== cdk-1 (Cyclin-dependent kinase 1), Caenorhabditis elegans [P34556] ==

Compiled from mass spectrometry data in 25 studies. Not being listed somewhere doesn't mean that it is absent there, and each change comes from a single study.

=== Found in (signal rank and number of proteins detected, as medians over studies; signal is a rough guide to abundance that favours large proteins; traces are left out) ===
• embryo: #580 of 1900 (1 study)
• whole animal: #1300 of 4700 (4 studies, 1200 to 1900)
• L4 larva: #1800 of 6000 (1 study)
• gravid adult: #1400 of 3400 (1 study)
• whole organism: #1700 of 4100 (6 studies, 940 to 1900)
• whole body: #2100 of 5100 (6 studies, 980 to 2300)
• gonad: #1500 of 2500 (1 study)
• larva: #2000 of 3300 (1 study)
• young adult: #3300 of 5200 (2 studies, 3100 to 3600)

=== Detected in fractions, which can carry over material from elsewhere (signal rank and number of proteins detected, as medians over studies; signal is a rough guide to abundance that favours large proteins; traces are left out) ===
• whole animal, insoluble fraction: #760 of 3900 (1 study)
• L4 larva, mitochondria: #1400 of 5900 (1 study)

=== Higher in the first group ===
• L3 larvae (exiting dauer) vs dauer larvae, in whole daf-2(e1370) mutant Caenorhabditis elegans larvae: quantified only in L3 larva (n=3)
• day 6 vs day 0, wild type, in insoluble protein aggregates from Caenorhabditis elegans: 1.9x (n=3)
• day 5 vs day 1 of adulthood, wild type, in whole adult C. elegans worms: 1.6x (n=4)
• day 15 vs day 1 of adulthood, wild type, in whole adult C. elegans worms: 1.7x (n=4)
• 200 µg/mL silica nanoparticles vs water mock control, in whole 4-day-old adult Caenorhabditis elegans EG1285 unc-47p::GFP GABAergic reporter worms: 1.7x (n=6)
• cisplatin (300 ug/ml, 6 h) vs untreated, in sek-1 mutants, in 1-day-old adult Caenorhabditis elegans sek-1 mutant worms: 1.4x (n=4)

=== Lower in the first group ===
• added Hsp17 vs no added chaperone, in soluble fraction of lysate from non-synchronized hsp-17 deletion Caenorhabditis elegans heated at 37 °C: 2.6x (n=4)
• daf-2(e1370) vs wild type, both at day 15 of adulthood, in whole adult C. elegans worms: 1.6x (n=4)

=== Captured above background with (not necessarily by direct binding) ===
• Sip1 pull-down vs pre-immune serum control, at 37 °C, in antiserum co-immunoprecipitations from lysate of mixed-stage Caenorhabditis elegans worms: quantified only in Sip1 37 °C (n=3)
• Hsp16.2 pull-down vs pre-immune serum control, at 37 °C, in antiserum co-immunoprecipitations from lysate of mixed-stage Caenorhabditis elegans worms: quantified only in Hsp16.2 37 °C (n=3)
• TurboID::PRG-1 pull-down vs TurboID::PIE-1 3'UTR control, in TurboID proximity-labelling pull-downs from adult Caenorhabditis elegans: 3.6x (n=3)

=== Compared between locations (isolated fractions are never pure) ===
• gonad vs intestine, single-worm tissue, in Caenorhabditis elegans: 5.4x higher (n=6)